== MCH1 – Probable transporter MCH1 in Saccharomyces cerevisiae [Q07376] ==

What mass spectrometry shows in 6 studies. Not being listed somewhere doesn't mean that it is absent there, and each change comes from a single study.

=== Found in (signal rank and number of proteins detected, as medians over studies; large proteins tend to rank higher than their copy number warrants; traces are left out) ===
  meiotic cells — #1500 of 2600 (1 study)

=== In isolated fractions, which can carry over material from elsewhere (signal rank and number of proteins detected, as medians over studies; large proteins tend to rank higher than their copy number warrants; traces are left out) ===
  cultured cells, vacuolar membrane — #300 of 2600 (1 study)

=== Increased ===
  nitrogen limitation (C/N 50) vs carbon limitation, in Saccharomyces cerevisiae chemostat cultures at dilution rate 0.2 per hour: 1.5× (n=2)

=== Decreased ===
  42 °C for 60 min vs 25 °C, Hsf1-depleted Msn2/4-deleted cells, in Saccharomyces cerevisiae cells: 2.6× (n=3)
  desiccated and rehydrated soluble fraction vs total lysate, in clarified lysate of Saccharomyces cerevisiae BY4742 cells from log-phase culture: quantified only in total lysate (n=3)

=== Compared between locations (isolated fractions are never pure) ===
  Elo3-isolated ER membranes vs whole cell lysate, in Saccharomyces cerevisiae cells expressing Elo3 bait grown in SCD complete medium: 7.7× higher (n=3)